Proteins co-purifying with GFP-tagged FERONIA from Arabidopsis thaliana rosettes 24 h after powdery mildew infection

FERONIA is a receptor kinase that perceives RALF peptides with LLG co-receptors and is needed for full colonization of Arabidopsis by the powdery mildew fungus Erysiphe cruciferarum. Adult plants expressing GFP-tagged FERONIA were inoculated with the fungus and rosettes harvested one day later for anti-GFP pull-downs. Equivalent pull-downs from plants expressing the plasma-membrane marker Lti6b-GFP, infected in the same way, are the control.

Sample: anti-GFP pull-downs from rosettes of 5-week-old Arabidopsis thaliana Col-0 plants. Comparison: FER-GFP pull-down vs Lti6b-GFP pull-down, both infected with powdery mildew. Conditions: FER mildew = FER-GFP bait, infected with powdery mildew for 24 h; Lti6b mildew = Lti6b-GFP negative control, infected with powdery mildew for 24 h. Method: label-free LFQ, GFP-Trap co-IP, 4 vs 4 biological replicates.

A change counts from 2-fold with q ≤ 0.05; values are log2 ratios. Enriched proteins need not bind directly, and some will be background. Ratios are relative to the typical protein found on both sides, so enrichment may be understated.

Of 1517 proteins compared, 17 were enriched.

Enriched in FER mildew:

| symbol | protein name | log2 fold change | same direction in | q |
| --- | --- | --- | --- | --- |
| FER | Receptor-like protein kinase FERONIA | +10.3 | 4/4 | 3e-05 |
| GDPDL3 | Glycerophosphodiester phosphodiesterase GDPDL3 | +5.7 | 4/4 | 0.0002 |
| At5g38990 | Probable receptor-like protein kinase At5g38990 | +3.2 | 4/4 | 0.004 |
| At1g78850/At1g78860 | EP1-like glycoprotein 3 | +2.5 | 4/4 | 0.01 |
| LECRK41 | L-type lectin-domain containing receptor kinase IV.1 | +2.3 | 4/4 | 0.001 |
| At1g05150 | Uncharacterized TPR repeat-containing protein At1g05150 | +2.3 | 3/3 | 0.03 |
| LRR-RLK | Probable leucine-rich repeat receptor-like serine/threonine-protein kinase At3g14840 | +1.8 | 4/4 | 0.002 |
| GSTF6 | Glutathione S-transferase F6 | +1.6 | 4/4 | 0.01 |
| GSTF7 | Glutathione S-transferase F7 | +1.6 | 4/4 | 0.01 |
| AHA11 | ATPase 11, plasma membrane-type | +1.5 | 4/4 | 0.002 |
| ACA10 | Calcium-transporting ATPase 10, plasma membrane-type | +1.3 | 3/3 | 0.02 |
| PIP2-6 | Probable aquaporin PIP2-6 | +1.3 | 4/4 | 0.006 |
| ABCG11 | ABC transporter G family member 11 | +1.3 | 4/4 | 0.03 |
| AHA1 | ATPase 1, plasma membrane-type | +1.1 | 4/4 | 0.01 |
| ABCG36 | ABC transporter G family member 36 | +1.1 | 4/4 | 0.006 |

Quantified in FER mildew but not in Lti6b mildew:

| symbol | name | replicates detected |
| --- | --- | --- |
| At4g00300 | Malectin-like domain-containing protein | 4/4 |
| At5g24010 | Probable receptor-like protein kinase At5g24010 | 4/4 |

Enriched partners are dominated by plasma-membrane transporters and receptor kinases, including the proton pumps AHA1 and AHA11, the calcium pump ACA10, ABCG11 and ABCG36, and LecRK-IV.1. The proton pumps are consistent with FERONIA's role in apoplastic pH regulation, which the study links to mildew success. Co-purification from detergent extracts may reflect shared membrane domains rather than direct contact.